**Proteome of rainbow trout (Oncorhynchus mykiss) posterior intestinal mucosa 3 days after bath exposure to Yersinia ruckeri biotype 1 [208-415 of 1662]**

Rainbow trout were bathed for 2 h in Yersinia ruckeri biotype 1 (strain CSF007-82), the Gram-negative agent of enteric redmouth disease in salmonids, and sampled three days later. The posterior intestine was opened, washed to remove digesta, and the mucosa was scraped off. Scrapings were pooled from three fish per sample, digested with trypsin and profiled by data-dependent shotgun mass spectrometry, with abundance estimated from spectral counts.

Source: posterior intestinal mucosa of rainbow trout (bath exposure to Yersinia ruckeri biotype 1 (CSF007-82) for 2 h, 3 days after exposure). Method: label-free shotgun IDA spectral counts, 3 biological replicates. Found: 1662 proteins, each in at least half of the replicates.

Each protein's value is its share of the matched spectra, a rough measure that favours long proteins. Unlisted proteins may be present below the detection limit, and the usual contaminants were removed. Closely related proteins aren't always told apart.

Coronin (A0A8C7UZC2): 0.11%; Fatty acid-binding protein, liver (LOC100135930): 0.11%; N-acylglucosamine 2-epimerase (A0A8C7QJ94): 0.11%; Hemopexin (hpxa): 0.11%; Myosin light chain kinase, smooth muscle (GSONMT00071038001): 0.11%; Small ribosomal subunit protein uS13 (GSONMT00071585001): 0.11%; small monomeric GTPase (GSONMT00018027001): 0.11%; Large ribosomal subunit protein uL22 (GSONMT00003101001): 0.11%; Annexin (GSONMT00070189001): 0.11%.
Fatty-acid amide hydrolase 1 (LOC110524068): 0.11%; Actin related protein 3 (LOC110501588): 0.11%; NPC intracellular cholesterol transporter 2 (NPC2): 0.11%; carbonyl reductase (NADPH) (GSONMT00007933001): 0.11%; RNA helicase (GSONMT00017266001): 0.11%; Anterior gradient 2 (agr2): 0.11%; E1 ubiquitin-activating enzyme (A0A8K9WVB4): 0.11%; C-type lectin domain-containing protein (LOC110491340): 0.1%; Calretinin (LOC110520547): 0.1%.
Large ribosomal subunit protein uL23 N-terminal domain-containing protein (GSONMT00013276001): 0.1%; Catalase (LOC110486039): 0.1%; 14-3-3 protein theta (GSONMT00073441001): 0.1%; Vacuolar proton pump subunit B (GSONMT00000322001): 0.1%; Glyceraldehyde-3-phosphate dehydrogenase (LOC100329212): 0.1%; Collagen alpha-1(XII) chain (GSONMT00037821001): 0.1%; Calreticulin (GSONMT00032114001): 0.1%; Leukotriene A(4) hydrolase (GSONMT00071290001): 0.1%; Citrate synthase (LOC110492108): 0.1%.
Small ribosomal subunit protein uS17 (LOC110538230): 0.099%; Arachidonate 15-lipoxygenase B-like (LOC110534564): 0.099%; Glutathione S-transferase (GSONMT00006083001): 0.099%; Polyadenylate-binding protein (A0A8K9Y800): 0.099%; Annexin (A0A8K9UEV4): 0.099%; 14-3-3 protein beta/alpha-1 (Q6UFZ9): 0.098%; RRM domain-containing protein (GSONMT00079987001): 0.097%; Cholesterol 24-hydroxylase (A0A8K9USS9): 0.097%; ADP-ribosylation factor (LOC110490207): 0.097%.
Dipeptidase (GSONMT00012828001): 0.097%; Regucalcin (RGN): 0.096%; Ras homolog family member Ca (rhoca): 0.096%; Decorin (LOC118936239): 0.095%; 60S ribosomal protein L13 (rpl13): 0.095%; superoxide dismutase (A0A8C7VAA6): 0.095%; Probable serine carboxypeptidase CPVL (cpvl): 0.095%; Eukaryotic translation elongation factor 1 gamma (LOC110489228): 0.094%; Uncharacterized protein (GSONMT00040095001): 0.094%.
Stress-70 protein, mitochondrial (LOC110488558): 0.094%; TOG domain-containing protein (GSONMT00066634001): 0.093%; Fructose-bisphosphate aldolase (LOC110488635): 0.093%; Metalloendopeptidase (hce23): 0.093%; Prohibitin (LOC110521844): 0.093%; Biliverdin reductase B (LOC110503591): 0.093%; Uncharacterized protein (GSONMT00075425001): 0.093%; Cytoplasmic aconitate hydratase (GSONMT00058644001): 0.092%; RNA helicase (GSONMT00052587001): 0.092%.
Carboxypeptidase (si:ch211-122f10.4): 0.092%; Sodium/potassium-transporting ATPase subunit beta (atp1b1a): 0.091%; Large ribosomal subunit protein eL6 (LOC110536189): 0.091%; Cystatin-B (LOC110500700): 0.091%; EH domain-containing protein 1 (GSONMT00069527001): 0.09%; Unconventional myosin-VI (A0A8C7UWP1): 0.09%; IF rod domain-containing protein (krt18b): 0.09%; N-acetyltransferase 16, like (nat16l): 0.09%; Annexin (LOC110535798): 0.089%.
Galectin (GSONMT00003557001): 0.089%; Ribosomal protein (RL10A): 0.088%; Glutathione S-transferase (A0A8C7TH26): 0.088%; T-complex protein 1 subunit theta (CCT8): 0.088%; S100 calcium binding protein U (GSONMT00064277001): 0.088%; F5/8 type C domain-containing protein (GSONMT00034959001): 0.088%; ATP synthase subunit d, mitochondrial (ATP5H): 0.087%; Large ribosomal subunit protein uL15/eL18 domain-containing protein (GSONMT00062820001): 0.087%; Anion exchange protein (LOC100136769): 0.087%.
Dolichyl-diphosphooligosaccharide--protein glycosyltransferase subunit 2 (GSONMT00049391001): 0.086%; F-actin-capping protein subunit beta (LOC110528073): 0.086%; Apolipoprotein A-II (GSONMT00022242001): 0.086%; Ezrin b (ezrb): 0.086%; Ezrin a (A0A8K9UGX6): 0.085%; ATP synthase subunit b (GSONMT00012335001): 0.085%; Polyamine oxidase (GSONMT00034131001): 0.085%; 40S ribosomal protein S8 (GSONMT00026141001): 0.085%; Large ribosomal subunit protein uL14 (GSONMT00009154001): 0.085%.
Guanine nucleotide-binding protein G(i) subunit alpha-2 (LOC110494281): 0.084%; Sialidase-1 (LOC110496100): 0.084%; 40S ribosomal protein S7 (RS7): 0.084%; Leukocyte elastase inhibitor (LOC110521753): 0.084%; T-complex protein 1 subunit gamma (LOC110486492): 0.084%; Glutamate--cysteine ligase (GSONMT00071788001): 0.083%; Myosin Ic, paralog b (LOC110503647): 0.082%; RRM domain-containing protein (GSONMT00036388001): 0.082%; High mobility group protein B2 (HMG-T2): 0.082%.
protein O-GlcNAcase (LOC110493422): 0.082%; Alpha-L-fucosidase (LOC110496904): 0.082%; 40S ribosomal protein S25 (GSONMT00069328001): 0.081%; Core histone macro-H2A (GSONMT00064540001): 0.081%; small monomeric GTPase (rab5c): 0.08%; Fatty acid-binding protein, heart (fabp3): 0.08%; Transgelin (GSONMT00015275001): 0.08%; Large ribosomal subunit protein uL15 (GSONMT00002830001): 0.079%; Non-selective voltage-gated ion channel VDAC3 (LOC110525814): 0.079%.
Complement component C9 (A0A8C7SXE1): 0.079%; Amine oxidase [flavin-containing] (mao): 0.079%; UDP-N-acetylhexosamine pyrophosphorylase-like protein 1 (GSONMT00008791001): 0.078%; Catenin alpha-1 (LOC110504468): 0.078%; Ribosomal protein L26 (RL26): 0.078%; ATP synthase subunit alpha (LOC110536328): 0.078%; Purple acid phosphatase (GSONMT00075508001): 0.078%; Integrin beta (LOC110530238): 0.077%; Aspartate aminotransferase (GSONMT00076252001): 0.077%.
Large ribosomal subunit protein uL6 (RL9): 0.076%; Protein SET (GSONMT00008792001): 0.076%; ATP synthase subunit gamma (GSONMT00023856001): 0.076%; Protein NDRG1 (GSONMT00039939001): 0.076%; Nucleoside diphosphate kinase (GSONMT00073564001): 0.076%; 40S ribosomal protein S26 (GSONMT00054944001): 0.076%; Sulfotransferase (GSONMT00023359001): 0.075%; P-type domain-containing protein (LOC110515478): 0.074%; Retinol dehydrogenase 3 (LOC110527417): 0.074%.
Proliferation-associated 2G4, a (pa2g4a): 0.074%; Trimethyllysine dioxygenase, mitochondrial (GSONMT00021189001): 0.074%; Prohibitin (LOC110538154): 0.074%; Non-selective voltage-gated ion channel VDAC2 (GSONMT00023471001): 0.074%; Proliferation-associated 2G4, b (LOC110532687): 0.074%; 60 kDa heat shock protein, mitochondrial (GSONMT00032093001): 0.074%; Lysozyme C II (P11941): 0.074%; Acetyl-CoA acyltransferase 1 (acaa1): 0.073%; Proteasome subunit alpha type (GSONMT00002838001): 0.073%.
Glutathione peroxidase (gpx1b1): 0.072%; Protein disulfide-isomerase (GSONMT00038745001): 0.072%; Adenosine deaminase (LOC110532631): 0.072%; Solute carrier family 25 member 3 (LOC110500186): 0.072%; Coactosin-like protein (GSONMT00071374001): 0.072%; Galectin (GSONMT00046485001): 0.072%; Cytochrome c oxidase subunit 4 (LOC110535290): 0.072%; Large ribosomal subunit protein eL20 (GSONMT00041640001): 0.072%; Proteasome activator complex subunit 2 (PSME2): 0.072%.
Large ribosomal subunit protein uL5 (GSONMT00072639001): 0.071%; Collagen, type I, alpha 1b (A0A8L0DR16): 0.071%; F-actin-capping protein subunit alpha (LOC110494694): 0.071%; Globin domain-containing protein (A0A8C7UJS8): 0.071%; Large ribosomal subunit protein uL2 (rpl8): 0.071%; Large ribosomal subunit protein uL30 (GSONMT00020801001): 0.071%; Copine III (cpne3): 0.071%; Cytochrome c oxidase subunit 5A, mitochondrial (A0A8K9XHT6): 0.07%; Sphingomyelin synthase-related protein 1 (GSONMT00048124001): 0.07%.
60S ribosomal protein L27 (LOC110538598): 0.07%; Trifunctional enzyme subunit beta, mitochondrial (A0A8C7VYZ7): 0.07%; S-formylglutathione hydrolase (GSONMT00005723001): 0.07%; thioredoxin-disulfide reductase (NADPH) (TrxR3b): 0.07%; Nucleoside diphosphate kinase (LOC100135963): 0.07%; Persulfide dioxygenase ETHE1, mitochondrial (GSONMT00077093001): 0.069%; Vinculin (A0A8C7UK46): 0.069%; NAD(P) transhydrogenase, mitochondrial (A0A8C7W1N2): 0.069%; Phosphoacetylglucosamine mutase (pgm3): 0.069%.
Calcium-transporting ATPase (GSONMT00036952001): 0.069%; Soluble calcium-activated nucleotidase 1 (LOC110487066): 0.069%; Reticulon (rtn4): 0.069%; NADPH--hemoprotein reductase (A0A8C7URW9): 0.068%; Claudin (cldn15la): 0.068%; glutamine--fructose-6-phosphate transaminase (isomerizing) (A0A8C7R2R0): 0.068%; Large ribosomal subunit protein eL30 (LOC110496774): 0.068%; Fructose-1,6-bisphosphatase 1 (GSONMT00015701001): 0.068%; 2-iminobutanoate/2-iminopropanoate deaminase (A0A8C7TAV1): 0.068%.
Globin domain-containing protein (GSONMT00052299001): 0.068%; Ribosomal protein L15 (GSONMT00054816001): 0.068%; Fibrinogen gamma chain (LOC110534419): 0.067%; Malate dehydrogenase (LOC110486012): 0.067%; Small ribosomal subunit protein uS9 (LOC110500001): 0.067%; Dihydrolipoyl dehydrogenase (LOC110521345): 0.067%; Sulfotransferase (LOC110492458): 0.067%; Mitochondrial enolase superfamily member 1 (GSONMT00066505001): 0.067%; T-complex protein 1 subunit beta (LOC110499703): 0.066%.
Interferon-induced GTP-binding protein Mx7 (A0A4Y5L9Y7): 0.066%; Large ribosomal subunit protein eL24 (GSONMT00046116001): 0.066%; Ras-related protein Rap-1b (LOC110492737): 0.066%; Aminopeptidase (GSONMT00075433001): 0.066%; Arp2/3 complex 34 kDa subunit (LOC110495471): 0.065%; Small ribosomal subunit protein uS8 (LOC110485732): 0.065%; Large ribosomal subunit protein eL28 (GSONMT00069769001): 0.065%; D-amino-acid oxidase (GSONMT00075264001): 0.065%; glutathione transferase (gstt1a): 0.065%.
GDP-mannose 4,6 dehydratase (A0A8L0DNP5): 0.064%; 3-hydroxyanthranilate 3,4-dioxygenase (HAAO): 0.064%; Protein disulfide-isomerase A6 (GSONMT00068094001): 0.064%; Prosaposin (A0A8K9VAZ6): 0.064%; Alpha-2-macroglobulin-like (LOC118936592): 0.064%; Neutral alpha-glucosidase AB (GSONMT00057526001): 0.064%; glutathione transferase (GSONMT00065025001): 0.064%; Actin-related protein 2/3 complex subunit 4 (GSONMT00007708001): 0.064%; Glutamine synthetase (gs02): 0.064%.
glutathione transferase (A0A8C7WCC7): 0.063%; Tropomyosin 1 (LOC110520934): 0.063%; IQ motif containing GTPase activating protein 1 (LOC110514283): 0.063%; Small ribosomal subunit protein uS15 (GSONMT00081643001): 0.063%; BPTI/Kunitz inhibitor domain-containing protein (GSONMT00025931001): 0.063%; Fumarylacetoacetate hydrolase domain containing 2A (fahd2a): 0.063%; Cytochrome c oxidase subunit 5B, mitochondrial (LOC110523434): 0.063%; Calreticulin (LOC110524201): 0.063%; Large ribosomal subunit protein eL33 (GSONMT00018528001): 0.063%.
Pyruvate kinase (A0A8K9UND1): 0.063%; phosphopyruvate hydratase (GSONMT00032562001): 0.063%; 10 kDa heat shock protein, mitochondrial (GSONMT00032092001): 0.063%; long-chain-fatty-acid--CoA ligase (LOC110514841): 0.063%; Lysine--tRNA ligase (LOC110526389): 0.063%; T-complex protein 1 subunit epsilon (A0A060X9A4): 0.063%; Proteasome subunit alpha type (GSONMT00010412001): 0.061%; glucuronosyltransferase (LOC110501343): 0.061%; Proteasome subunit alpha type (GSONMT00074989001): 0.061%.
Aspartate--tRNA ligase, cytoplasmic (GSONMT00075096001): 0.061%.